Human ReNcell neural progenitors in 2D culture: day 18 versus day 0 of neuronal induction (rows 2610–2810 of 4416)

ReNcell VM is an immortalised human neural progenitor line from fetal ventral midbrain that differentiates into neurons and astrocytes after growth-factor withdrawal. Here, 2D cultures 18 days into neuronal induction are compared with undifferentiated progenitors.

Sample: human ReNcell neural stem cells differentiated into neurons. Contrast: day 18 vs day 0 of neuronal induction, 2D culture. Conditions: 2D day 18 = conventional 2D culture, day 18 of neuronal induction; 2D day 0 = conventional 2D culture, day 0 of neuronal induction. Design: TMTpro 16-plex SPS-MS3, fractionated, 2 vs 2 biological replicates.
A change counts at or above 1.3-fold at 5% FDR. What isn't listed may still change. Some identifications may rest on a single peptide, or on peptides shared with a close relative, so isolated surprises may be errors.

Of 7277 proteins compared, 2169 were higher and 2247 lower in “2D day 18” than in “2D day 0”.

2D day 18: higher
Gene name	Accession	Name	Fold change	q
RABL3	Q5HYI8	Rab-like protein 3	1.7-fold	0.006
ACAA2	P42765	3-ketoacyl-CoA thiolase, mitochondrial	1.7-fold	0.008
PIPOX	Q9P0Z9	Peroxisomal sarcosine oxidase	1.7-fold	0.002
PARL	Q9H300	Presenilin-associated rhomboid-like protein, mitochondrial	1.7-fold	0.02
SERPINB1	P30740	Leukocyte elastase inhibitor	1.7-fold	0.003
DST	Q03001	Dystonin	1.7-fold	0.003
SUCLG2	Q96I99	Succinate--CoA ligase [GDP-forming] subunit beta, mitochondrial	1.7-fold	0.004
WDR7	Q9Y4E6	WD repeat-containing protein 7	1.7-fold	0.003
GIT2	Q14161	ARF GTPase-activating protein GIT2	1.7-fold	0.003
ABI1	Q8IZP0	Abl interactor 1	1.7-fold	0.003
TOLLIP	Q9H0E2	Toll-interacting protein	1.7-fold	0.03
ACTC1	P68032	Actin, alpha cardiac muscle 1	1.7-fold	0.03
NIPSNAP1	Q9BPW8	Protein NipSnap homolog 1	1.7-fold	0.02
MARCKS	P29966	Myristoylated alanine-rich C-kinase substrate	1.7-fold	0.006
PIGBOS1	A0A0B4J2F0	Protein PIGBOS1	1.7-fold	0.01
FHL3	Q13643	Four and a half LIM domains protein 3	1.7-fold	0.003
ATG4A	Q8WYN0	Cysteine protease ATG4A	1.7-fold	0.002
RAB18	Q9NP72	Ras-related protein Rab-18	1.7-fold	0.005
DIP2A	Q14689	Disco-interacting protein 2 homolog A	1.7-fold	0.004
DAG1	Q14118	Dystroglycan 1	1.7-fold	0.03
PIKFYVE	Q9Y2I7	1-phosphatidylinositol 3-phosphate 5-kinase	1.7-fold	0.004
TKFC	Q3LXA3	Triokinase/FMN cyclase	1.7-fold	0.005
GNAQ	P50148	Guanine nucleotide-binding protein G(q) subunit alpha	1.7-fold	0.009
SPECC1	Q5M775	Cytospin-B	1.7-fold	0.005
FAM81A	Q8TBF8	Protein FAM81A	1.7-fold	0.004
ANXA7	P20073	Annexin A7	1.7-fold	0.005
MX1	P20591	Interferon-induced GTP-binding protein Mx1	1.7-fold	0.02
SLMAP	Q14BN4	Sarcolemmal membrane-associated protein	1.7-fold	0.008
CCDC120	Q96HB5	Coiled-coil domain-containing protein 120	1.7-fold	0.01
CFAP410	O43822	Cilia- and flagella-associated protein 410	1.7-fold	0.004
PRDX2	P32119	Peroxiredoxin-2	1.7-fold	0.002
IFT80	Q9P2H3	Intraflagellar transport protein 80 homolog	1.7-fold	0.02
RAB2A	P61019	Ras-related protein Rab-2A	1.7-fold	0.005
KIF21A	Q7Z4S6	Kinesin-like protein KIF21A	1.7-fold	0.006
CRBN	Q96SW2	Protein cereblon	1.7-fold	0.03
MTHFD2L	Q9H903	Bifunctional methylenetetrahydrofolate dehydrogenase/cyclohydrolase 2, mitochondrial	1.7-fold	0.02
DTWD2	Q8NBA8	tRNA-uridine aminocarboxypropyltransferase 2	1.7-fold	0.002
GNG4	P50150	Guanine nucleotide-binding protein G(I)/G(S)/G(O) subunit gamma-4	1.7-fold	0.004
LFNG	Q8NES3	Beta-1,3-N-acetylglucosaminyltransferase lunatic fringe	1.7-fold	0.01
PLD2	O14939	Phospholipase D2	1.7-fold	0.006
ARPC5L	Q9BPX5	Actin-related protein 2/3 complex subunit 5-like protein	1.7-fold	0.005
ILVBL	A1L0T0	2-hydroxyacyl-CoA lyase 2	1.7-fold	0.007
NUMBL	Q9Y6R0	Numb-like protein	1.7-fold	0.003
NMNAT1	Q9HAN9	Nicotinamide/nicotinic acid mononucleotide adenylyltransferase 1	1.7-fold	0.01
PSMD10	O75832	26S proteasome non-ATPase regulatory subunit 10	1.7-fold	0.002
MFHAS1	Q9Y4C4	Malignant fibrous histiocytoma-amplified sequence 1	1.7-fold	0.03
EXOC1	Q9NV70	Exocyst complex component 1	1.7-fold	0.005
MAGED1	Q9Y5V3	Melanoma-associated antigen D1	1.7-fold	0.004
NF2	P35240	Merlin	1.7-fold	0.003
PKIG	Q9Y2B9	cAMP-dependent protein kinase inhibitor gamma	1.7-fold	0.02
RAB5C	P51148	Ras-related protein Rab-5C	1.7-fold	0.004
STAT1	P42224	Signal transducer and activator of transcription 1-alpha/beta	1.7-fold	0.004
RMDN1	Q96DB5	Regulator of microtubule dynamics protein 1	1.7-fold	0.003
OGDHL	Q9ULD0	2-oxoglutarate dehydrogenase-like, mitochondrial	1.7-fold	0.004
CASP3	P42574	Caspase-3	1.7-fold	0.02
CASK	O14936	Peripheral plasma membrane protein CASK	1.7-fold	0.006
NEK1	Q96PY6	Serine/threonine-protein kinase Nek1	1.7-fold	0.004
CACHD1	Q5VU97	VWFA and cache domain-containing protein 1	1.7-fold	0.01
TMEM63A	O94886	Mechanosensitive cation channel TMEM63A	1.7-fold	0.01
SPATA21	Q7Z572	Spermatogenesis-associated protein 21	1.7-fold	0.03
HSD11B2	P80365	11-beta-hydroxysteroid dehydrogenase type 2	1.7-fold	0.02
IFT43	Q96FT9	Intraflagellar transport protein 43 homolog	1.7-fold	0.008
AKR1A1	P14550	Aldo-keto reductase family 1 member A1	1.7-fold	0.007
AAMDC	Q9H7C9	Mth938 domain-containing protein	1.7-fold	0.02
GSS	P48637	Glutathione synthetase	1.7-fold	0.004
STX7	O15400	Syntaxin-7	1.7-fold	0.003
SPG11	Q96JI7	Spatacsin	1.7-fold	0.003
ZNRF2	Q8NHG8	E3 ubiquitin-protein ligase ZNRF2	1.7-fold	0.02
ABCA2	Q9BZC7	ATP-binding cassette sub-family A member 2	1.7-fold	0.008
PPFIA2	O75334	Liprin-alpha-2	1.7-fold	0.003
MTARC2	Q969Z3	Mitochondrial amidoxime reducing component 2	1.7-fold	0.005
TIGAR	Q9NQ88	Fructose-2,6-bisphosphatase TIGAR	1.7-fold	0.008
USP46	P62068	Ubiquitin carboxyl-terminal hydrolase 46	1.7-fold	0.004
CHCHD6	Q9BRQ6	MICOS complex subunit MIC25	1.7-fold	0.008
PJA1	Q8NG27	E3 ubiquitin-protein ligase Praja-1	1.7-fold	0.01
C3	P01024	Complement C3	1.7-fold	0.03
ADGRV1	Q8WXG9	Adhesion G-protein coupled receptor V1	1.7-fold	0.02
ARPIN	Q7Z6K5	Arpin	1.7-fold	0.007
EIPR1	Q53HC9	EARP and GARP complex-interacting protein 1	1.7-fold	0.004
OSCP1	Q8WVF1	Protein OSCP1	1.7-fold	0.009
Mgu	P10746	Uroporphyrinogen-III synthase	1.7-fold	0.003
RTN4	Q9NQC3	Reticulon-4	1.7-fold	0.02
COX18	Q8N8Q8	Cytochrome c oxidase assembly protein COX18, mitochondrial	1.7-fold	0.02
ADH5	P11766	Alcohol dehydrogenase class-3	1.7-fold	0.002
PPP1R9B	Q96SB3	Neurabin-2	1.7-fold	0.002
KDSR	Q06136	3-ketodihydrosphingosine reductase	1.7-fold	0.01
GPC2	Q8N158	Glypican-2	1.7-fold	0.009
GMPR2	Q9P2T1	GMP reductase 2	1.7-fold	0.003
IFT122	Q9HBG6	Intraflagellar transport protein 122 homolog	1.7-fold	0.003
TFE3	P19532	Transcription factor E3	1.7-fold	0.003
CCDC93	Q567U6	Coiled-coil domain-containing protein 93	1.7-fold	0.005
TMEM132A	Q24JP5	Transmembrane protein 132A	1.7-fold	0.008
VAC14	Q08AM6	Protein VAC14 homolog	1.7-fold	0.01
RTL8C	A6ZKI3	Retrotransposon Gag-like protein 8C	1.7-fold	0.01
MAPK8IP1	Q9UQF2	C-Jun-amino-terminal kinase-interacting protein 1	1.7-fold	0.006
PTGR1	Q14914	Prostaglandin reductase 1	1.7-fold	0.006
RETSAT	Q6NUM9	All-trans-retinol 13,14-reductase	1.7-fold	0.007
FLNA	P21333	Filamin-A	1.7-fold	0.003
STON2	Q8WXE9	Stonin-2	1.7-fold	0.02
ASPH	Q12797	Aspartyl/asparaginyl beta-hydroxylase	1.7-fold	0.01

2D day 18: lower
Gene	Protein id	Protein	Fold change	q
MYO1B	O43795	Unconventional myosin-Ib	1.7-fold	0.003
SRP19	P09132	Signal recognition particle 19 kDa protein	1.7-fold	0.01
SMARCAD1	Q9H4L7	SWI/SNF-related matrix-associated actin-dependent regulator of chromatin subfamily A containing DEAD/H box 1	1.7-fold	0.002
RPP40	O75818	Ribonuclease P protein subunit p40	1.7-fold	0.004
RPL37	P61927	Large ribosomal subunit protein eL37	1.7-fold	0.002
SLC19A1	P41440	Reduced folate transporter	1.7-fold	0.02
AK6	Q9Y3D8	Adenylate kinase isoenzyme 6	1.7-fold	0.01
WDR73	Q6P4I2	Integrator complex assembly factor WDR73	1.7-fold	0.004
EOGT	Q5NDL2	EGF domain-specific O-linked N-acetylglucosamine transferase	1.7-fold	0.004
MYO10	Q9HD67	Unconventional myosin-X	1.7-fold	0.005
NUP93	Q8N1F7	Nuclear pore complex protein Nup93	1.7-fold	0.004
MEF2D	Q14814	Myocyte-specific enhancer factor 2D	1.7-fold	0.01
INTS4	Q96HW7	Integrator complex subunit 4	1.7-fold	0.002
NCBP1	Q09161	Nuclear cap-binding protein subunit 1	1.7-fold	0.002
NFE2L2	Q16236	Nuclear factor erythroid 2-related factor 2	1.7-fold	0.008
C1orf167	Q5SNV9	Uncharacterized protein C1orf167	1.7-fold	0.01
RBM12	Q9NTZ6	RNA-binding protein 12	1.7-fold	0.003
NKRF	O15226	NF-kappa-B-repressing factor	1.7-fold	0.005
NACC1	Q96RE7	Nucleus accumbens-associated protein 1	1.7-fold	0.003
NDUFS6	O75380	NADH dehydrogenase [ubiquinone] iron-sulfur protein 6, mitochondrial	1.7-fold	0.003
PPP4R2	Q9NY27	Serine/threonine-protein phosphatase 4 regulatory subunit 2	1.7-fold	0.02
UBE2G1	P62253	Ubiquitin-conjugating enzyme E2 G1	1.7-fold	0.02
MPG	P29372	DNA-3-methyladenine glycosylase	1.7-fold	0.007
HSPH1	Q92598	Heat shock protein 105 kDa	1.7-fold	0.003
PCBP1	Q15365	Poly(rC)-binding protein 1	1.7-fold	0.004
INTS2	Q9H0H0	Integrator complex subunit 2	1.7-fold	0.004
PFDN5	Q99471	Prefoldin subunit 5	1.7-fold	0.003
MYOM1	P52179	Myomesin-1	1.7-fold	0.009
PRPF6	O94906	Pre-mRNA-processing factor 6	1.7-fold	0.004
CHTF8	P0CG13	Chromosome transmission fidelity protein 8 homolog	1.7-fold	0.005
EIF3G	O75821	Eukaryotic translation initiation factor 3 subunit G	1.7-fold	0.003
MED20	Q9H944	Mediator of RNA polymerase II transcription subunit 20	1.7-fold	0.01
RAD1	O60671	Cell cycle checkpoint protein RAD1	1.7-fold	0.02
KBTBD4	Q9NVX7	Kelch repeat and BTB domain-containing protein 4	1.7-fold	0.003
MRPL24	Q96A35	Large ribosomal subunit protein uL24m	1.7-fold	0.003
LSM12	Q3MHD2	Protein LSM12	1.7-fold	0.04
RAE1	P78406	mRNA export factor RAE1	1.6-fold	0.003
CCAR1	Q8IX12	Cell division cycle and apoptosis regulator protein 1	1.6-fold	0.003
NAA10	P41227	N-alpha-acetyltransferase 10	1.6-fold	0.03
PMM2	O15305	Phosphomannomutase 2	1.6-fold	0.003
GABPA	Q06546	GA-binding protein alpha chain	1.6-fold	0.002
CBX6	O95503	Chromobox protein homolog 6	1.6-fold	0.009
TAF6	P49848	Transcription initiation factor TFIID subunit 6	1.6-fold	0.002
EIF1AY	O14602	Eukaryotic translation initiation factor 1A, Y-chromosomal	1.6-fold	0.003
RPL18A	Q02543	Large ribosomal subunit protein eL20	1.6-fold	0.008
MAU2	Q9Y6X3	MAU2 chromatid cohesion factor homolog	1.6-fold	0.03
COX5B	P10606	Cytochrome c oxidase subunit 5B, mitochondrial	1.6-fold	0.03
ZNHIT2	Q9UHR6	Zinc finger HIT domain-containing protein 2	1.6-fold	0.02
ORC4	O43929	Origin recognition complex subunit 4	1.6-fold	0.003
RBM4B	Q9BQ04	RNA-binding protein 4B	1.6-fold	0.005
MRE11	P49959	Double-strand break repair protein MRE11	1.6-fold	0.003
AAAS	Q9NRG9	Aladin	1.6-fold	0.02
SMU1	Q2TAY7	WD40 repeat-containing protein SMU1	1.6-fold	0.002
PFKP	Q01813	ATP-dependent 6-phosphofructokinase, platelet type	1.6-fold	0.003
ZC3H18	Q86VM9	Zinc finger CCCH domain-containing protein 18	1.6-fold	0.003
RFX1	P22670	MHC class II regulatory factor RFX1	1.6-fold	0.003
UTP23	Q9BRU9	rRNA-processing protein UTP23 homolog	1.6-fold	0.005
CWC27	Q6UX04	Spliceosome-associated protein CWC27 homolog	1.6-fold	0.005
EIF3A	Q14152	Eukaryotic translation initiation factor 3 subunit A	1.6-fold	0.003
MAK16	Q9BXY0	Protein MAK16 homolog	1.6-fold	0.005
ITGA3	P26006	Integrin alpha-3	1.6-fold	0.02
PFDN4	Q9NQP4	Prefoldin subunit 4	1.6-fold	0.003
CUSTOS	Q96C57	Protein CUSTOS	1.6-fold	0.005
UBR7	Q8N806	Putative E3 ubiquitin-protein ligase UBR7	1.6-fold	0.005
MOV10	Q9HCE1	Helicase MOV-10	1.6-fold	0.004
PDCD5	O14737	Programmed cell death protein 5	1.6-fold	0.008
PSMB6	P28072	Proteasome subunit beta type-6	1.6-fold	0.003
FKBPL	Q9UIM3	FK506-binding protein-like	1.6-fold	0.01
DNTTIP1	Q9H147	Deoxynucleotidyltransferase terminal-interacting protein 1	1.6-fold	0.02
COIL	P38432	Coilin	1.6-fold	0.003
NUP188	Q5SRE5	Nucleoporin NUP188	1.6-fold	0.003
SELENOH	Q8IZQ5	Selenoprotein H	1.6-fold	0.007
AIF1L	Q9BQI0	Allograft inflammatory factor 1-like	1.6-fold	0.005
CDK12	Q9NYV4	Cyclin-dependent kinase 12	1.6-fold	0.006
TANC1	Q9C0D5	Protein TANC1	1.6-fold	0.007
MAML2	Q8IZL2	Mastermind-like protein 2	1.6-fold	0.04
SHMT1	P34896	Serine hydroxymethyltransferase, cytosolic	1.6-fold	0.007
PRPF18	Q99633	Pre-mRNA-splicing factor 18	1.6-fold	0.004
URB1	O60287	Nucleolar pre-ribosomal-associated protein 1	1.6-fold	0.004
TSEN2	Q8NCE0	tRNA-splicing endonuclease subunit Sen2	1.6-fold	0.003
NXF1	Q9UBU9	Nuclear RNA export factor 1	1.6-fold	0.006
MATR3	P43243	Matrin-3	1.6-fold	0.003
SRSF2	Q01130	Serine/arginine-rich splicing factor 2	1.6-fold	0.004
CDKAL1	Q5VV42	Threonylcarbamoyladenosine tRNA methylthiotransferase	1.6-fold	0.02
ITGB1BP1	O14713	Integrin beta-1-binding protein 1	1.6-fold	0.007
CAD	P27708	Multifunctional protein CAD	1.6-fold	0.003
TAF6L	Q9Y6J9	TAF6-like RNA polymerase II p300/CBP-associated factor-associated factor 65 kDa subunit 6L	1.6-fold	0.003
DHX38	Q92620	Pre-mRNA-splicing factor ATP-dependent RNA helicase PRP16	1.6-fold	0.003
GLB1L2	Q8IW92	Beta-galactosidase-1-like protein 2	1.6-fold	0.01
DDX39B	Q13838	Spliceosome RNA helicase DDX39B	1.6-fold	0.004
ZNF182	P17025	Zinc finger protein 182	1.6-fold	0.03
DR1	Q01658	Protein Dr1	1.6-fold	0.003
PBRM1	Q86U86	Protein polybromo-1	1.6-fold	0.007
TCF12	Q99081	Transcription factor 12	1.6-fold	0.003
RPRD1A	Q96P16	Regulation of nuclear pre-mRNA domain-containing protein 1A	1.6-fold	0.003
LARP4B	Q92615	La-related protein 4B	1.6-fold	0.003
PFDN2	Q9UHV9	Prefoldin subunit 2	1.6-fold	0.004
SUPT5H	O00267	Transcription elongation factor SPT5	1.6-fold	0.005
TXNDC5	Q8NBS9	Thioredoxin domain-containing protein 5	1.6-fold	0.01
EN1	Q05925	Homeobox protein engrailed-1	1.6-fold	0.02
PPIL2	Q13356	RING-type E3 ubiquitin-protein ligase PPIL2	1.6-fold	0.007